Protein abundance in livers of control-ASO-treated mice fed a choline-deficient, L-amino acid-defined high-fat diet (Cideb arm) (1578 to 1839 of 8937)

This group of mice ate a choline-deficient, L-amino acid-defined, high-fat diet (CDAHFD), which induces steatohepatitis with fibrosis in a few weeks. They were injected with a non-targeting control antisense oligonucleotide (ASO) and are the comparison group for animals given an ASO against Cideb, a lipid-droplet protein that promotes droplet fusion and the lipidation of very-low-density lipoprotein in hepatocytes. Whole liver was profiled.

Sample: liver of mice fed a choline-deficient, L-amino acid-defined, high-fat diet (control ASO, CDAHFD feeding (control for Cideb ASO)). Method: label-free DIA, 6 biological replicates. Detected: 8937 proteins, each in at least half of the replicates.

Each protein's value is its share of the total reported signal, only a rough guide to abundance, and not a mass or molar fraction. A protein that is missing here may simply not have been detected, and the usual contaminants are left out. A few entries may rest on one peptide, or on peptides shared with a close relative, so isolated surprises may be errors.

Rank	Gene name	Protein id	Name	Share (ppm)	Found in
1578	Parp9	Q8CAS9	Protein mono-ADP-ribosyltransferase PARP9	53	6/6
1579	Prpsap2	Q8R574	Phosphoribosyl pyrophosphate synthase-associated protein 2	53	6/6
1580	Coro1a	O89053	Coronin-1A	53	6/6
1581	Rbp1	Q00915	Retinol-binding protein 1	53	6/6
1582	Tmem214	Q8BM55	Transmembrane protein 214	53	6/6
1583	Sephs1	Q8BH69	Selenide, water dikinase 1	53	6/6
1584	Cops6	O88545	COP9 signalosome complex subunit 6	53	6/6
1585	RTRAF	Q9CQE8	RNA transcription, translation and transport factor protein	53	6/6
1586	Lsm3	P62311	U6 snRNA-associated Sm-like protein LSm3	53	6/6
1587	Myo1c	Q9WTI7	Unconventional myosin-Ic	53	6/6
1588	Phyhd1	Q9DB26	Phytanoyl-CoA dioxygenase domain-containing protein 1	53	6/6
1589	Nif3l1	Q9EQ80	NIF3-like protein 1	53	6/6
1590	Eif2a	Q8BJW6	Eukaryotic translation initiation factor 2A	53	6/6
1591	Ruvbl2	Q9WTM5	RuvB-like 2	53	6/6
1592	Ap3b1/Ap3b2	Q9Z1T1	AP-3 complex subunit beta-1	52	6/6
1593	Glb1	P23780	Beta-galactosidase	52	6/6
1594	Nudt19	P11930	Acyl-coenzyme A diphosphatase NUDT19	52	6/6
1595	Capns1	O88456	Calpain small subunit 1	52	6/6
1596	Crkl	P47941	Crk-like protein	52	6/6
1597	Lgals1	P16045	Galectin-1	52	6/6
1598	Cops4	O88544	COP9 signalosome complex subunit 4	52	6/6
1599	Arpc3	Q9JM76	Actin-related protein 2/3 complex subunit 3	52	6/6
1600	Nfs1	Q9Z1J3	Cysteine desulfurase	52	6/6
1601	Vamp8	O70404	Vesicle-associated membrane protein 8	52	6/6
1602	Akap1	O08715	A-kinase anchor protein 1, mitochondrial	52	6/6
1603	Atg3	Q9CPX6	Ubiquitin-like-conjugating enzyme ATG3	52	6/6
1604	Sugt1	Q9CX34	Protein SGT1 homolog	52	6/6
1605	Anxa1	P10107	Annexin A1	52	6/6
1606	Fermt2	Q8CIB5	Fermitin family homolog 2	52	6/6
1607	Cops2	P61202	COP9 signalosome complex subunit 2	52	6/6
1608	Nmral1	Q8K2T1	NmrA-like family domain-containing protein 1	52	6/6
1609	Eps8l2	Q99K30	Epidermal growth factor receptor kinase substrate 8-like protein 2	52	6/6
1610	Umps	P13439	Uridine 5'-monophosphate synthase	52	6/6
1611	Crp	P14847	C-reactive protein	51	6/6
1612	Idh3g	P70404	Isocitrate dehydrogenase [NAD] subunit gamma 1, mitochondrial	51	6/6
1613	Lima1	Q9ERG0	LIM domain and actin-binding protein 1	51	6/6
1614	Ddi2	A2ADY9	Protein DDI1 homolog 2	51	6/6
1615	Nmi	O35309	N-myc-interactor	51	6/6
1616	Bax	Q07813	Apoptosis regulator BAX	51	6/6
1617	Stt3b	Q3TDQ1	Dolichyl-diphosphooligosaccharide--protein glycosyltransferase subunit STT3B	51	6/6
1618	Erlin2	Q8BFZ9	Erlin-2	51	6/6
1619	Slc35a3	Q8R1T4	UDP-N-acetylglucosamine transporter	51	6/6
1620	Casp6	O08738	Caspase-6	51	6/6
1621	Npepps	Q11011	Puromycin-sensitive aminopeptidase	51	6/6
1622	Dnaja2	Q9QYJ0	DnaJ homolog subfamily A member 2	50	6/6
1623	Pitpnb	P53811	Phosphatidylinositol transfer protein beta isoform	50	6/6
1624	Fn3krp	Q8K274	Ketosamine-3-kinase	50	6/6
1625	Icam1	P13597	Intercellular adhesion molecule 1	50	6/6
1626	Usp9y/Usp9x	F8VPU6	Ubiquitin carboxyl-terminal hydrolase 9Y	50	6/6
1627	Apoa5	Q8C7G5	Apolipoprotein A-V	50	6/6
1628	Mbnl2	Q8C181	Muscleblind-like protein 2	50	6/6
1629	Atp6v0d1	P51863	V-type proton ATPase subunit d 1	50	6/6
1630	Btf3	Q64152	Transcription factor BTF3	50	6/6
1631	Ociad1	Q9CRD0	OCIA domain-containing protein 1	50	6/6
1632	Gcn1	E9PVA8	Stalled ribosome sensor GCN1	50	6/6
1633	Uap1l1	Q3TW96	UDP-N-acetylhexosamine pyrophosphorylase-like protein 1	50	6/6
1634	Trappc5	Q9CQA1	Trafficking protein particle complex subunit 5	49	6/6
1635	Gspt1	Q8R050	Eukaryotic peptide chain release factor GTP-binding subunit ERF3A	49	6/6
1636	Aacs	Q9D2R0	Acetoacetyl-CoA synthetase	49	6/6
1637	Cyp39a1	Q9JKJ9	24-hydroxycholesterol 7-alpha-hydroxylase	49	6/6
1638	Cfhr4	E9Q8B5	Complement factor H-related 4	49	6/6
1639	Mtx2	O88441	Metaxin-2	49	6/6
1640	Rab4a	P56371	Ras-related protein Rab-4A	49	6/6
1641	Slc26a1	P58735	Sulfate anion transporter 1	49	6/6
1642	Vps25	Q9CQ80	Vacuolar protein-sorting-associated protein 25	49	6/6
1643	Itih4	A6X935	Inter alpha-trypsin inhibitor, heavy chain 4	49	6/6
1644	Tinagl1	Q99JR5	Tubulointerstitial nephritis antigen-like	49	6/6
1645	Gnas	Q6R0H7	Guanine nucleotide-binding protein G(s) subunit alpha isoforms XLas	49	6/6
1646	Ssbp1	Q9CYR0	Single-stranded DNA-binding protein, mitochondrial	49	6/6
1647	Tm9sf4	Q8BH24	Transmembrane 9 superfamily member 4	49	6/6
1648	Tpp2	Q64514	Tripeptidyl-peptidase 2	49	6/6
1649	Dhx15/Dhx8	O35286	ATP-dependent RNA helicase DHX15	49	6/6
1650	Ckb	Q04447	Creatine kinase B-type	49	6/6
1651	Serpinf2	Q61247	Alpha-2-antiplasmin	49	6/6
1652	Krt7	Q9DCV7	Keratin, type II cytoskeletal 7	49	6/6
1653	Cdc37	Q61081	Hsp90 co-chaperone Cdc37	49	6/6
1654	Fubp1	Q91WJ8	Far upstream element-binding protein 1	49	6/6
1655	U2af2	P26369	Splicing factor U2AF 65 kDa subunit	49	6/6
1656	Dcps	Q9DAR7	m7GpppX diphosphatase	48	6/6
1657	Trim28	Q62318	Transcription intermediary factor 1-beta	48	6/6
1658	Fcgrt	Q61559	IgG receptor FcRn large subunit p51	48	6/6
1659	Sf3b2	Q3UJB0	Splicing factor 3B subunit 2	48	6/6
1660	Aox1	O54754	Aldehyde oxidase 1	48	6/6
1661	Uap1	Q91YN5	UDP-N-acetylhexosamine pyrophosphorylase	48	6/6
1662	Thrap3	Q569Z6	Thyroid hormone receptor-associated protein 3	48	6/6
1663	Sec23b	Q9D662	Protein transport protein Sec23B	48	6/6
1664	S100a10	P08207	Protein S100-A10	48	6/6
1665	Afg3l2	Q8JZQ2	Mitochondrial inner membrane m-AAA protease component AFG3L2	48	6/6
1666	Mrps10	Q80ZK0	Small ribosomal subunit protein uS10m	47	6/6
1667	Hnrnpf	Q9Z2X1	Heterogeneous nuclear ribonucleoprotein F	47	6/6
1668	Rab5a	Q9CQD1	Ras-related protein Rab-5A	47	6/6
1669	Bub3	Q9WVA3	Mitotic checkpoint protein BUB3	47	6/6
1670	Uqcrh	P99028	Cytochrome b-c1 complex subunit 6, mitochondrial	47	6/6
1671	Rab9a	Q9R0M6	Ras-related protein Rab-9A	47	6/6
1672	Hspg2	Q05793	Basement membrane-specific heparan sulfate proteoglycan core protein	47	6/6
1673	Copg2	Q9QXK3	Coatomer subunit gamma-2	47	6/6
1674	Sf1	Q64213	Splicing factor 1	47	6/6
1675	Czib	Q8BHG2	CXXC motif containing zinc binding protein	47	6/6
1676	Fkbp5	Q64378	Peptidyl-prolyl cis-trans isomerase FKBP5	47	6/6
1677	Nfu1	Q9QZ23	NFU1 iron-sulfur cluster scaffold homolog, mitochondrial	47	6/6
1678	Ncstn	P57716	Nicastrin	47	6/6
1679	Ncln	Q8VCM8	BOS complex subunit NCLN	47	6/6
1680	Gba1	P17439	Lysosomal acid glucosylceramidase	47	6/6
1681	Cr1l	Q64735	Complement component receptor 1-like protein	47	6/6
1682	Nceh1	Q8BLF1	Neutral cholesterol ester hydrolase 1	47	6/6
1683	Nsf	P46460	Vesicle-fusing ATPase	47	6/6
1684	Ggcx	Q9QYC7	Vitamin K-dependent gamma-carboxylase	46	6/6
1685	Septin11	Q8C1B7	Septin-11	46	6/6
1686	Ero1b	Q8R2E9	ERO1-like protein beta	46	6/6
1687	Rps5	P97461	Small ribosomal subunit protein uS7	46	6/6
1688	Q5EBG8	Q5EBG8	Uncharacterized protein C1orf50 homolog	46	6/6
1689	Bche	Q03311	Cholinesterase	46	6/6
1690	Tnpo1	Q8BFY9	Transportin-1	46	6/6
1691	Chil3	O35744	Chitinase-like protein 3	46	6/6
1692	Ecm1	Q61508	Extracellular matrix protein 1	46	6/6
1693	Fam162a	Q9D6U8	Protein FAM162A	46	6/6
1694	Twf1	Q91YR1	Twinfilin-1	46	6/6
1695	Srsf10	Q9R0U0	Serine/arginine-rich splicing factor 10	46	6/6
1696	Soat2	O88908	Sterol O-acyltransferase 2	46	6/6
1697	Eif4g2	Q62448	Eukaryotic translation initiation factor 4 gamma 2	46	6/6
1698	Tbcel	Q8C5W3	Tubulin-specific chaperone cofactor E-like protein	46	6/6
1699	Hdhd5	Q91WM2	Haloacid dehalogenase-like hydrolase domain-containing 5	46	6/6
1700	Epb41l2	O70318	Band 4.1-like protein 2	46	6/6
1701	Timm9	Q9WV98	Mitochondrial import inner membrane translocase subunit Tim9	46	6/6
1702	Snu13	Q9D0T1	NHP2-like protein 1	45	6/6
1703	Raly	Q64012	RNA-binding protein Raly	45	6/6
1704	Kgd4	Q9CQX8	Alpha-ketoglutarate dehydrogenase component 4	45	6/6
1705	Sh3bgrl3	Q91VW3	SH3 domain-binding glutamic acid-rich-like protein 3	45	6/6
1706	Dnm1l	Q8K1M6	Dynamin-1-like protein	45	6/6
1707	Prpf8	Q99PV0	Pre-mRNA-processing-splicing factor 8	45	6/6
1708	Ppp1r7	Q3UM45	Protein phosphatase 1 regulatory subunit 7	45	6/6
1709	Sf3a1	Q8K4Z5	Splicing factor 3A subunit 1	45	6/6
1710	Cops3	O88543	COP9 signalosome complex subunit 3	45	6/6
1711	Hcls1	P49710	Hematopoietic lineage cell-specific protein	45	6/6
1712	Rigi	Q6Q899	Antiviral innate immune response receptor RIG-I	45	6/6
1713	Septin9	Q80UG5	Septin-9	45	6/6
1714	Atp5mg	Q9CPQ8	ATP synthase F(0) complex subunit g, mitochondrial	45	6/6
1715	Opa1	P58281	Dynamin-like GTPase OPA1, mitochondrial	45	6/6
1716	Vps29	Q9QZ88	Vacuolar protein sorting-associated protein 29	45	6/6
1717	Pir	Q9D711	Pirin	45	6/6
1718	Pafah1b1	P63005	Platelet-activating factor acetylhydrolase IB subunit beta	45	6/6
1719	Slc22a1	O08966	Solute carrier family 22 member 1	45	6/6
1720	Cyp4b1	Q64462	Cytochrome P450 4B1	45	6/6
1721	Itpr2	Q9Z329	Inositol 1,4,5-trisphosphate-gated calcium channel ITPR2	45	6/6
1722	Eif2b5	Q8CHW4	Translation initiation factor eIF2B subunit epsilon	45	6/6
1723	Zbtb8os	Q505B7	Protein archease	45	6/6
1724	Get3	O54984	ATPase GET3	45	6/6
1725	Derl1	Q99J56	Derlin-1	45	6/6
1726	Sts	P50427	Steryl-sulfatase	44	6/6
1727	Lrpap1	P55302	Alpha-2-macroglobulin receptor-associated protein	44	6/6
1728	Acyp1	P56376	Acylphosphatase-1	44	6/6
1729	Ndufaf3	Q9JKL4	NADH dehydrogenase [ubiquinone] 1 alpha subcomplex assembly factor 3	44	6/6
1730	G6pc1	P35576	Glucose-6-phosphatase catalytic subunit 1	44	6/6
1731	Calm1/Calm3/Calm2	P0DP26	Calmodulin-1	44	6/6
1732	C4bpa	P08607	C4b-binding protein	44	6/6
1733	Ubqln1	Q8R317	Ubiquilin-1	44	6/6
1734	Hnrnph2	P70333	Heterogeneous nuclear ribonucleoprotein H2	44	6/6
1735	Fxn	O35943	Frataxin, mitochondrial	44	6/6
1736	Pitpna	P53810	Phosphatidylinositol transfer protein alpha isoform	44	6/6
1737	Dhrs7b	Q99J47	Dehydrogenase/reductase SDR family member 7B	44	6/6
1738	Cd47	Q61735	Leukocyte surface antigen CD47	44	6/6
1739	Htra4/Htra2	A2RT60	Serine protease HTRA4	44	6/6
1740	Ptgs1	P22437	Prostaglandin G/H synthase 1	44	6/6
1741	Lin7a	Q8JZS0	Protein lin-7 homolog A	44	6/6
1742	Tor1aip1	Q921T2	Torsin-1A-interacting protein 1	44	6/6
1743	Slc33a1	Q99J27	Acetyl-coenzyme A transporter 1	44	6/6
1744	Stat3	P42227	Signal transducer and activator of transcription 3	44	6/6
1745	Serpinb6	Q60854	Serpin B6	44	6/6
1746	Lyplal1	Q3UFF7	Lysophospholipase-like protein 1	44	6/6
1747	Septin7	O55131	Septin-7	44	6/6
1748	Sfxn2	Q925N2	Sideroflexin-2	44	6/6
1749	Wbp2	P97765	WW domain-binding protein 2	44	6/6
1750	Mecr	Q9DCS3	Enoyl-[acyl-carrier-protein] reductase, mitochondrial	44	6/6
1751	Ambp	Q07456	Protein AMBP	44	6/6
1752	Nme3	Q9WV85	Nucleoside diphosphate kinase 3	43	6/6
1753	Tha1	Q6XPS7	L-threonine aldolase	43	6/6
1754	Acp6	Q8BP40	Lysophosphatidic acid phosphatase type 6	43	6/6
1755	Scamp3	O35609	Secretory carrier-associated membrane protein 3	43	6/6
1756	Tmem33	Q9CR67	Transmembrane protein 33	43	6/6
1757	Colgalt1	Q8K297	Procollagen galactosyltransferase 1	43	6/6
1758	Ngp	O08692	Neutrophilic granule protein	43	6/6
1759	Serpina6	Q06770	Corticosteroid-binding globulin	43	6/6
1760	Gaa	P70699	Lysosomal alpha-glucosidase	43	6/6
1761	S100a8	P27005	Protein S100-A8	43	6/6
1762	Ap2s1	P62743	AP-2 complex subunit sigma	43	6/6
1763	Bri3bp	Q8BXV2	BRI3-binding protein	43	6/6
1764	Larp4	Q8BWW4	La-related protein 4	43	6/6
1765	Mtx1	P47802	Metaxin-1	43	6/6
1766	Galns	Q571E4	N-acetylgalactosamine-6-sulfatase	43	6/6
1767	Diablo	Q9JIQ3	Diablo IAP-binding mitochondrial protein	43	6/6
1768	Magt1	Q9CQY5	Dolichyl-diphosphooligosaccharide--protein glycosyltransferase subunit MAGT1	43	6/6
1769	Cars1	Q9ER72	Cysteine--tRNA ligase, cytoplasmic	43	6/6
1770	Ube2g2	P60605	Ubiquitin-conjugating enzyme E2 G2	43	6/6
1771	Drg1	P32233	Developmentally-regulated GTP-binding protein 1	43	6/6
1772	Wars1	P32921	Tryptophan--tRNA ligase, cytoplasmic	43	6/6
1773	Tm9sf2	P58021	Transmembrane 9 superfamily member 2	43	6/6
1774	Coro1c	Q9WUM4	Coronin-1C	43	6/6
1775	Bola2	Q8BGS2	BolA-like protein 2	43	6/6
1776	Nags	Q8R4H7	N-acetylglutamate synthase, mitochondrial	43	6/6
1777	Gps1	Q99LD4	COP9 signalosome complex subunit 1	42	6/6
1778	Rnps1	Q99M28	RNA-binding protein with serine-rich domain 1	42	6/6
1779	Naa15	Q80UM3	N-alpha-acetyltransferase 15, NatA auxiliary subunit	42	6/6
1780	Ap2m1	P84091	AP-2 complex subunit mu	42	6/6
1781	Plpp3	Q99JY8	Phospholipid phosphatase 3	42	6/6
1782	Timm8b	P62077	Mitochondrial import inner membrane translocase subunit Tim8 B	42	6/6
1783	Ilk	O55222	Scaffold protein ILK	42	6/6
1784	Metap1	Q8BP48	Methionine aminopeptidase 1	42	6/6
1785	Cnbp	P53996	CCHC-type zinc finger nucleic acid binding protein	42	6/6
1786	Ifi30	Q9ESY9	Gamma-interferon-inducible lysosomal thiol reductase	42	6/6
1787	Prrc1	Q3UPH1	Protein PRRC1	42	6/6
1788	Fmo2	Q8K2I3	Dimethylaniline monooxygenase [N-oxide-forming] 2	42	6/6
1789	Srp14	P16254	Signal recognition particle 14 kDa protein	42	6/6
1790	Lpgat1	Q91YX5	Acyl-CoA:lysophosphatidylglycerol acyltransferase 1	42	6/6
1791	Cd44	P15379	CD44 antigen	42	6/6
1792	Hmgb3	O54879	High mobility group protein B3	42	6/6
1793	Nap1l4	Q78ZA7	Nucleosome assembly protein 1-like 4	41	6/6
1794	Casp3	P70677	Caspase-3	41	6/6
1795	Clec4f	P70194	C-type lectin domain family 4 member F	41	6/6
1796	Mavs	Q8VCF0	Mitochondrial antiviral-signaling protein	41	6/6
1797	Serpina1c	Q00896	Alpha-1-antitrypsin 1-3	41	4/6
1798	Mgll	O35678	Monoglyceride lipase	41	6/6
1799	Mrrf	Q9D6S7	Ribosome-recycling factor, mitochondrial	41	6/6
1800	Tbl2	Q9R099	Transducin beta-like protein 2	41	6/6
1801	Rangap1	P46061	Ran GTPase-activating protein 1	41	6/6
1802	Pdcd4	Q61823	Programmed cell death protein 4	41	6/6
1803	Ighg1	P01869	Ig gamma-1 chain C region, membrane-bound form	41	6/6
1804	Tram1	Q91V04	Translocating chain-associated membrane protein 1	41	6/6
1805	Nln	Q91YP2	Neurolysin, mitochondrial	41	6/6
1806	Rbm8a	Q9CWZ3	RNA-binding protein 8A	41	6/6
1807	Snx27	Q3UHD6	Sorting nexin-27	41	6/6
1808	Slc4a4	O88343	Electrogenic sodium bicarbonate cotransporter 1	41	6/6
1809	Ptbp3	Q8BHD7	Polypyrimidine tract-binding protein 3	41	6/6
1810	Cfb	P04186	Complement factor B	41	6/6
1811	Pfkl	P12382	ATP-dependent 6-phosphofructokinase, liver type	41	6/6
1812	Sgpl1	Q8R0X7	Sphingosine-1-phosphate lyase 1	41	6/6
1813	Tmx1	Q8VBT0	Thioredoxin-related transmembrane protein 1	41	6/6
1814	Tap2	P36371	Antigen peptide transporter 2	41	6/6
1815	Cul2	Q9D4H8	Cullin-2	41	6/6
1816	Ndufaf4	Q9D1H6	NADH dehydrogenase [ubiquinone] 1 alpha subcomplex assembly factor 4	41	6/6
1817	Guk1	Q64520	Guanylate kinase	41	6/6
1818	Cygb	Q9CX80	Cytoglobin	40	6/6
1819	C2cd2	E9Q3C1	C2 domain-containing protein 2	40	6/6
1820	Coq6	Q8R1S0	Ubiquinone biosynthesis monooxygenase COQ6, mitochondrial	40	6/6
1821	Rbm14	Q8C2Q3	RNA-binding protein 14	40	6/6
1822	Isca2	Q9DCB8	Iron-sulfur cluster assembly 2 homolog, mitochondrial	40	6/6
1823	Mrps23	Q8VE22	Small ribosomal subunit protein mS23	40	6/6
1824	Csde1	Q91W50	Cold shock domain-containing protein E1	40	6/6
1825	Nudcd2	Q9CQ48	NudC domain-containing protein 2	40	6/6
1826	Yme1l1	O88967	ATP-dependent zinc metalloprotease YME1L1	40	6/6
1827	Slco2b1	Q8BXB6	Solute carrier organic anion transporter family member 2B1	40	6/6
1828	Nedd4	P46935	E3 ubiquitin-protein ligase NEDD4	40	6/6
1829	Pla2g15	Q8VEB4	Lysosomal phospholipase A and acyltransferase	40	6/6
1830	Snrpf	P62307	Small nuclear ribonucleoprotein F	40	6/6
1831	Cxadr	P97792	Coxsackievirus and adenovirus receptor homolog	40	6/6
1832	Dek	Q7TNV0	Protein DEK	40	6/6
1833	Enpep	P16406	Glutamyl aminopeptidase	40	6/6
1834	Cmpk2	Q3U5Q7	UMP-CMP kinase 2, mitochondrial	40	6/6
1835	Pygm/Pygb	Q9WUB3	Glycogen phosphorylase, muscle form	40	6/6
1836	Eif3i	Q9QZD9	Eukaryotic translation initiation factor 3 subunit I	40	6/6
1837	Srsf5	O35326	Serine/arginine-rich splicing factor 5	40	6/6
1838	Bet1	O35623	BET1 homolog	40	6/6
1839	Abracl	Q4KML4	Costars family protein ABRACL	39	6/6